Polar metabolites in mouse RAW macrophages infected with murine norovirus-1

RAW 264.7 mouse macrophages were bound with murine norovirus-1 on ice at a multiplicity of infection of 5, washed, and cultured for 7.5 hours. Murine norovirus is a positive-strand RNA virus that replicates in macrophages and draws on host nucleotides, lipids and energy. The cells were rinsed with ammonium acetate and snap-frozen for untargeted profiling of amino acids, nucleotides, sugar nucleotides and fatty acids.

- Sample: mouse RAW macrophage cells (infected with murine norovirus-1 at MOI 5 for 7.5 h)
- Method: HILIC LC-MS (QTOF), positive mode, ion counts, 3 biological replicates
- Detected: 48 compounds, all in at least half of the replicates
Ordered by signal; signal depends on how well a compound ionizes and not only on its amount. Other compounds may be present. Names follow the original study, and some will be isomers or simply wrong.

{"rank": 1, "molecule": "Taurine"}
{"rank": 2, "molecule": "Valine"}
{"rank": 3, "molecule": "Glutamine"}
{"rank": 4, "molecule": "Glutathione disulfide"}
{"rank": 5, "molecule": "Glutamic acid"}
{"rank": 6, "molecule": "Glucose"}
{"rank": 7, "molecule": "Phenylalanine"}
{"rank": 8, "molecule": "UDP"}
{"rank": 9, "molecule": "Deoxyuridine"}
{"rank": 10, "molecule": "Aspartic acid"}
{"rank": 11, "molecule": "Oleic acid"}
{"rank": 12, "molecule": "UDP-glucose"}
{"rank": 13, "molecule": "UTP"}
{"rank": 14, "molecule": "Palmitic acid"}
{"rank": 15, "molecule": "Threonine"}
{"rank": 16, "molecule": "Alanine"}
{"rank": 17, "molecule": "Phosphoserine"}
{"rank": 18, "molecule": "UDP-N-acetylglucosamine"}
{"rank": 19, "molecule": "Proline"}
{"rank": 20, "molecule": "Stearic acid"}
{"rank": 21, "molecule": "Tryptophan"}
{"rank": 22, "molecule": "Creatine"}
{"rank": 23, "molecule": "GDP"}
{"rank": 24, "molecule": "Serine"}
{"rank": 25, "molecule": "Lysine"}
{"rank": 26, "molecule": "Dihydroxyacetone phosphate"}
{"rank": 27, "molecule": "Methionine"}
{"rank": 28, "molecule": "Xanthine"}
{"rank": 29, "molecule": "Glutathione"}
{"rank": 30, "molecule": "Glucose 6-phosphate"}
{"rank": 31, "molecule": "Adenine"}
{"rank": 32, "molecule": "UMP"}
{"rank": 33, "molecule": "Histidine"}
{"rank": 34, "molecule": "Inosine"}
{"rank": 35, "molecule": "Arginine"}
{"rank": 36, "molecule": "Creatinine"}
{"rank": 37, "molecule": "N-Acetylglucosamine 1-phosphate"}
{"rank": 38, "molecule": "IMP"}
{"rank": 39, "molecule": "CMP"}
{"rank": 40, "molecule": "Gluconic acid"}
{"rank": 41, "molecule": "UDP-glucuronic acid"}
{"rank": 42, "molecule": "Uric acid"}
{"rank": 43, "molecule": "GMP"}
{"rank": 44, "molecule": "Phosphocreatine"}
{"rank": 45, "molecule": "Erythrose 4-phosphate"}
{"rank": 46, "molecule": "Citrulline"}
{"rank": 47, "molecule": "FAD"}
{"rank": 48, "molecule": "Flavin mononucleotide"}

Taurine, valine and glutamine dominate, followed by glutathione disulfide, glutamate and glucose. Uridine nucleotides and UDP-sugars are well represented, as are the free fatty acids oleate, palmitate and stearate. Glutathione disulfide appears well above reduced glutathione, more likely an artefact of handling or ionization than the cells' redox state.